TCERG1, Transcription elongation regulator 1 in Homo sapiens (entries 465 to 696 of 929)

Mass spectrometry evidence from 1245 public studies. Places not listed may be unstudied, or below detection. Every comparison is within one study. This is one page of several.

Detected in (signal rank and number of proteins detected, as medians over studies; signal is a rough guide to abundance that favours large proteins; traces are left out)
SK-N-SH cells (Homo sapiens with West Nile virus); no. 1100 of 3200 (1 study)
dermal lymphatic endothelial cells; no. 1300 of 4600 (1 study)
RPE1 cells; no. 1200 of 3800 (4 studies, 940 to 1600)
HCC1937 cells; no. 1300 of 4100 (1 study)
kidney tubules; no. 1400 of 5000 (1 study)
hepatic progenitor cells; no. 1100 of 3400 (1 study)
SiHa cells (Homo sapiens with Human papillomavirus type 16); no. 1200 of 3900 (1 study)
liver sinusoidal endothelial cells; no. 1600 of 6800 (1 study)
NCI-H1975 cells; no. 1500 of 5500 (2 studies, 1400 to 1500)
cultured breast cell line; no. 1700 of 6900 (1 study)
tonsil; no. 1400 of 5000 (1 study)
SK-N-BE(2)-C cells; no. 1400 of 4700 (1 study)
SK-N-SH cells; no. 1200 of 3300 (1 study)
HFE cells; no. 830 of 1700 (1 study)
glioma stem cells; no. 1700 of 7000 (3 studies, 670 to 1800)
IGROV1 cells; no. 1500 of 5200 (1 study)
OMM2.5 cells; no. 1200 of 3400 (1 study)
MelJuSo cells; no. 1400 of 5000 (2 studies, 780 to 2100)
CaOV3 cells; no. 1400 of 5000 (1 study)
liver endothelial cells; no. 1900 of 8400 (1 study)
KM12C cells; no. 1700 of 6800 (1 study)
CD8+ T cells; no. 1100 of 2600 (3 studies, 990 to 1800)
Panc-1 cells; no. 1600 of 5900 (7 studies, 1100 to 1700)
HUVEC; no. 1700 of 6500 (5 studies, 920 to 2600)
esophagus; no. 1600 of 5800 (3 studies, 1300 to 2300)
synovial membrane; no. 1700 of 7000 (1 study)
VM-Cub-1 cells; no. 1000 of 2400 (1 study)
cardiac endothelial cells; no. 1900 of 8400 (1 study)
colorectal tumor; no. 1500 of 5100 (4 studies, 1300 to 2300)
H4 cells; no. 1500 of 5100 (1 study)
NUGC cells; no. 1000 of 2200 (1 study)
SQ20B cells; no. 1200 of 3200 (1 study)
HEL cells; no. 1600 of 5500 (1 study)
olfactory neuroepithelial cells; no. 1100 of 2900 (1 study)
MUTZ-3 cells; no. 1400 of 4200 (1 study)
N/TERT keratinocytes; no. 1400 of 4700 (1 study)
SUIT-2 cells; no. 1100 of 2500 (1 study)
iPSC-derived dopaminergic neurons; no. 2000 of 8800 (1 study)
DLD-1 cells; no. 1400 of 4200 (8 studies, middle half 1000 to 1600)
HepAD38 cells; no. 1400 of 4400 (1 study)
H1944 cells; no. 1100 of 2700 (1 study)
iPSC-derived cortical neurons; no. 1600 of 5500 (2 studies, 1500 to 1700)
tumor interstitial fluid; no. 1000 of 2200 (1 study)
MDA-MB-415 cells; no. 1400 of 4000 (1 study)
patient-derived glioblastoma cells; no. 1400 of 4100 (1 study)
pelvis bone marrow; no. 1600 of 5500 (1 study)
differentiated SH-SY5Y cells; no. 790 of 1300 (1 study)
colorectal adenoma; no. 1600 of 5200 (2 studies, 1500 to 1600)
bronchial epithelial cells (Homo sapiens with Severe acute respiratory syndrome-related coronavirus); no. 1600 of 5400 (1 study)
colon; no. 1400 of 4400 (6 studies, 790 to 2500)
keratinocytes; no. 1400 of 4100 (6 studies, 1000 to 2100)
HBEC3-KT cells; no. 1500 of 4600 (1 study)
A1847 cells; no. 1500 of 4400 (1 study)
C3A cells; no. 1300 of 3400 (1 study)
AsPC-1 cells; no. 1400 of 4000 (3 studies, 1300 to 1500)
THP-1 cells (Homo sapiens with Mycobacterium marinum); no. 1200 of 3100 (1 study)
tumor; no. 1700 of 6200 (1 study)
coronary artery smooth muscle cells; no. 1400 of 4000 (1 study)
blood outgrowth endothelial cells; no. 2000 of 8300 (1 study)
A375R cells; no. 1700 of 5600 (1 study)
WPMY-1 cells; no. 1200 of 3100 (1 study)
mature monocyte-derived dendritic cells (Homo sapiens with human herpesvirus 1); no. 1400 of 3800 (1 study)
HMy2.C1R cells; no. 2000 of 7700 (1 study)
HPDE cells; no. 1100 of 2500 (1 study)
prefrontal cortex; no. 2100 of 8500 (1 study)
SK-HEP-1 cells; no. 1400 of 3600 (1 study)
pelvis; no. 1700 of 5400 (1 study)
SK-MEL-239 cells; no. 1500 of 4700 (1 study)
maternal-fetal contact region; no. 780 of 1200 (1 study)
triple-negative breast cancer cells; no. 1100 of 2300 (1 study)
HFF-1 cells (Homo sapiens with Human betaherpesvirus 5); no. 1600 of 5100 (1 study)
HFFF-TERT fibroblasts (Homo sapiens with human cytomegalovirus); no. 1700 of 5800 (1 study)
iPSC-derived cardiomyocytes; no. 1600 of 4600 (8 studies, middle half 1200 to 1700)
WM-266-4 cells; no. 1100 of 2500 (1 study)
placental villi (Homo sapiens with Zika virus); no. 1300 of 3200 (1 study)
urinary bladder; no. 1600 of 4600 (1 study)
Ishikawa cells; no. 1700 of 5400 (2 studies, 990 to 2400)
epidermis of skin equivalent; no. 1400 of 3700 (1 study)
skin fibroblasts; no. 1600 of 4400 (7 studies, 620 to 1800)
LX-2 cells; no. 2000 of 7300 (2 studies, 1800 to 2200)
metastatic tumor; no. 1100 of 2100 (1 study)
BxPC-3 cells; no. 1400 of 3300 (3 studies, 1300 to 1400)
brain organoids (Homo sapiens with Oropouche virus); no. 1700 of 5200 (1 study)
iPSC-derived astrocytes; no. 2000 of 6800 (4 studies, 1800 to 3000)
lung; no. 2000 of 7300 (4 studies, 760 to 2400)
H1688 cells; no. 1100 of 2200 (1 study)
induced hepatocytes; no. 1800 of 5900 (1 study)
SK-OV-3 cells; no. 1600 of 4400 (4 studies, 1300 to 1800)
synovial fibroblasts; no. 1500 of 4100 (2 studies, 940 to 2100)
RPTEC/TERT1 cells; no. 1200 of 2700 (1 study)
JSQ-3 cells; no. 1400 of 3300 (1 study)
placental villi; no. 1400 of 3200 (1 study)
low-density neutrophils; no. 1400 of 3200 (1 study)
liver spheroids; no. 1900 of 5900 (1 study)
iPSC-derived midbrain progenitor cells; no. 2000 of 6700 (1 study)
vertebra bone marrow; no. 1800 of 5400 (1 study)
cardiac organoids; no. 1800 of 5200 (2 studies, 1600 to 2000)
MNT-1 cells; no. 1900 of 5800 (2 studies, 970 to 2800)
PL45 cells; no. 1200 of 2500 (1 study)
kidney cortex; no. 2000 of 6200 (1 study)
bronchial epithelial cells (Homo sapiens with Severe acute respiratory syndrome coronavirus 2); no. 1800 of 5400 (1 study)
epidermis; no. 1200 of 2400 (2 studies, 950 to 1500)
bone marrow stromal stem cells; no. 1500 of 3700 (1 study)
colon cancer cells; no. 2000 of 6100 (1 study)
Huh7 xenograft tumor (Homo sapiens with Mus musculus); no. 1700 of 4400 (1 study)
dermal fibroblasts; no. 1900 of 5700 (9 studies, middle half 1300 to 2300)
kidney tubulointerstitium; no. 2100 of 6800 (1 study)
HFF-1 cells; no. 1700 of 4700 (4 studies, 1500 to 1900)
QH cells; no. 1500 of 3500 (1 study)
UMRC-2 cells; no. 1300 of 2400 (1 study)
vertebra; no. 1900 of 5700 (1 study)
gastric tumor tissue immune cells; no. 1000 of 1600 (1 study)
hepatocytes; no. 1800 of 5200 (2 studies, 1600 to 2100)
hTERT-BJ-5ta fibroblasts; no. 1200 of 2300 (1 study)
hepatocyte-like cells; no. 1500 of 3300 (1 study)
NCI-H1650 cells; no. 1500 of 3300 (1 study)
H226 cells; no. 1500 of 3100 (1 study)
monocytes; no. 1400 of 3000 (3 studies, 860 to 1700)
glioblastoma stem cells; no. 1500 of 3400 (1 study)
143B cells; no. 1800 of 4500 (1 study)
cortical neurons; no. 1200 of 2200 (1 study)
monocyte-derived macrophages; no. 2000 of 5800 (5 studies, 1700 to 2800)
MFM223 and MDA-MB-231 cells; no. 2200 of 6900 (1 study)
exocrine pancreas; no. 2000 of 5800 (2 studies, 1600 to 2500)
trophectoderm stem cells; no. 1500 of 3000 (1 study)
melanoma tumor; no. 1400 of 2700 (1 study)
colon mucosa; no. 1800 of 4600 (2 studies)
granulosa cells; no. 1700 of 4000 (4 studies, 1300 to 2000)
monocyte-derived mature dendritic cells (Homo sapiens with Human alphaherpesvirus 1); no. 1700 of 3900 (1 study)
A549-ACE2 cells (Homo sapiens with Severe acute respiratory syndrome-related coronavirus); no. 2000 of 5700 (1 study)
neuroepithelial stem cells; no. 1500 of 3200 (1 study)
cerebellum; no. 1700 of 3800 (3 studies)
iPSC-derived midbrain dopaminergic neurons; no. 2200 of 6800 (2 studies, 2200 to 2300)
breast; no. 2200 of 6600 (2 studies, 870 to 3600)
ReN-derived astrocytes; no. 1300 of 2300 (1 study)
skin-derived mast cells; no. 1700 of 4100 (1 study)
low-grade serous ovarian cancer cells; no. 1600 of 3400 (1 study)
pancreatic cancer cell lines; no. 1600 of 3500 (1 study)
PANC-1 and stellate cell co-culture; no. 1300 of 2200 (1 study)
brain; no. 2000 of 5100 (3 studies, 1900 to 2500)
AML blasts; no. 2100 of 5800 (2 studies, 940 to 3300)
dental pulp stem cells; no. 1800 of 4400 (1 study)
NCI-H838 cells; no. 1600 of 3100 (1 study)
iPSC-derived endothelial cells; no. 2300 of 6700 (1 study)
liver metastasis; no. 2400 of 7000 (1 study)
skull bone marrow; no. 1900 of 4300 (1 study)
HK-2 cells; no. 1900 of 4600 (2 studies, 1700 to 2200)
CFPAC-1 cells; no. 1400 of 2300 (1 study)
thyroid; no. 1300 of 1900 (1 study)
intestinal epithelial cell monolayers; no. 2100 of 5500 (1 study)
urothelial tumor cells; no. 1700 of 3700 (1 study)
limbal epithelial stem cells; no. 1800 of 4100 (1 study)
Purkinje cells; no. 1700 of 3400 (1 study)
3D bone model; no. 1700 of 3300 (1 study)
bone marrow mesenchymal stromal cells; no. 2000 of 4800 (2 studies, 1900 to 2100)
cholangiocytes; no. 2500 of 7500 (1 study)
skin; no. 2000 of 5000 (4 studies, 1600 to 2300)
skull; no. 1900 of 4200 (2 studies, 1700 to 2100)
organotypic epidermis; no. 2400 of 6700 (1 study)
aortic smooth muscle cells; no. 2100 of 5300 (1 study)
blood neutrophils; no. 1800 of 4000 (7 studies, 1200 to 2100)
bronchial epithelial cells; no. 2000 of 4600 (2 studies, 1600 to 2300)
thyroid gland; no. 1900 of 4100 (2 studies, 1500 to 2300)
RCC4 cells; no. 2300 of 6300 (1 study)
SCC61 cells; no. 1700 of 3300 (1 study)
teratoma; no. 1700 of 3400 (1 study)
lung microvascular endothelial cells; no. 2000 of 4600 (1 study)
meibomian gland carcinoma cells; no. 1800 of 3800 (1 study)
monocyte-derived mature dendritic cells (Homo sapiens with Human alphaherpesvirus 2); no. 1900 of 3900 (1 study)
primary hepatocytes; no. 2200 of 5400 (2 studies, 2000 to 2400)
prostate tumor orthograft (Homo sapiens with Mus musculus); no. 1600 of 3000 (1 study)
podocytes; no. 1600 of 2700 (2 studies, 1200 to 1900)
craniopharyngioma; no. 1800 of 3600 (1 study)
microglia; no. 2600 of 7200 (1 study)
Hs 766T cells; no. 1600 of 2700 (1 study)
HepaRG cells; no. 1400 of 2000 (1 study)
LN-18 cells; no. 1500 of 2300 (1 study)
nasal epithelium ALI culture (Homo sapiens with Severe acute respiratory syndrome coronavirus 2); no. 2000 of 4300 (1 study)
nasal epithelium ALI culture; no. 2000 of 4300 (1 study)
HGEK-16 gingival keratinocytes (Homo sapiens with Aggregatibacter actinomycetemcomitans); no. 1800 of 3300 (1 study)
ileum; no. 1900 of 3500 (1 study)
LGG275 astrocytoma cells; no. 2300 of 5300 (1 study)
differentiated neurons; no. 1800 of 3200 (1 study)
BT12 cells; no. 1500 of 2400 (1 study)
internal thoracic artery endothelial cells; no. 1700 of 3000 (1 study)
iPSC-derived macrophages; no. 2100 of 4500 (4 studies, 2000 to 3000)
hepatic stellate cells; no. 2500 of 6400 (1 study)
Caki-1 cells; no. 1500 of 2200 (1 study)
intestinal organoid monolayers (Homo sapiens with microbial community); no. 2500 of 6300 (1 study)
foreskin fibroblasts; no. 1800 of 3000 (3 studies, 690 to 2000)
articular chondrocytes; no. 2700 of 7200 (1 study)
HGEK-16 gingival keratinocytes; no. 1800 of 3100 (1 study)
myospheres; no. 1600 of 2500 (1 study)
KGN cells; no. 2100 of 4100 (3 studies, 1100 to 2900)
adrenal gland; no. 2700 of 6900 (2 studies, 1600 to 3800)
cardiac microtissue; no. 1900 of 3300 (1 study)
entorhinal cortex; no. 2300 of 4800 (1 study)
meninges; no. 1800 of 3100 (1 study)
neutrophils; no. 1800 of 3000 (5 studies, 340 to 3000)
WI-38 cells; no. 1700 of 2500 (1 study)
kidney; no. 2200 of 4200 (4 studies, 1900 to 2700)
skin organoid epidermis; no. 2800 of 7100 (1 study)
HGEK-16 gingival keratinocytes (Homo sapiens with Aggregatibacter aphrophilus with Aggregatibacter actinomycetemcomitans); no. 1900 of 3300 (1 study)
amniotic fluid cells; no. 1700 of 2700 (1 study)
heart; no. 1800 of 2800 (1 study)
Huh-7 Lunet cells; no. 1800 of 2700 (1 study)
macrophages; no. 2000 of 3600 (2 studies, 1600 to 2500)
stratum corneum; no. 2000 of 3500 (1 study)
HGEK-16 gingival keratinocytes (Homo sapiens with Aggregatibacter aphrophilus); no. 2000 of 3300 (1 study)
honeycomb cyst airway; no. 2000 of 3500 (1 study)
adipose-derived stem cells; no. 1900 of 3100 (1 study)
IMR-90 cells; no. 3000 of 7500 (1 study)
HEK293A cells; no. 2300 of 4400 (1 study)
lung tumor; no. 2400 of 4700 (5 studies, 1600 to 3200)
HFF-1 cells (Homo sapiens with Monkeypox virus); no. 1900 of 3000 (1 study)
mature monocyte-derived dendritic cells (Homo sapiens with human herpesvirus 2); no. 2200 of 3800 (1 study)
monocytes (Homo sapiens with Zika virus); no. 1900 of 2800 (1 study)
CA1 region of hippocampus; no. 2600 of 5300 (1 study)
alveolar type 2 epithelial cells; no. 1800 of 2600 (1 study)
cartilage chondrocytes; no. 2000 of 3100 (1 study)
glioblastoma tumor; no. 2000 of 3100 (1 study)
intrahepatic cholangiocarcinoma cell lines; no. 1800 of 2700 (1 study)
monocyte-derived mature dendritic cells; no. 2200 of 3900 (1 study)
SCaBER cells; no. 2700 of 5400 (1 study)
olfactory mucosa; no. 2100 of 3300 (1 study)
cardiac fibroblasts; no. 2100 of 3200 (2 studies, 1700 to 2400)
cultured adipocytes; no. 2800 of 6000 (1 study)
frontal lobe; no. 2000 of 3000 (1 study)
CD4+ CAR-T cells; no. 2700 of 5100 (1 study)
adipose tissue mast cells; no. 2000 of 3000 (1 study)
femoral artery; no. 2200 of 3600 (1 study)
cerebral cortex; no. 2800 of 5500 (3 studies, 2200 to 4000)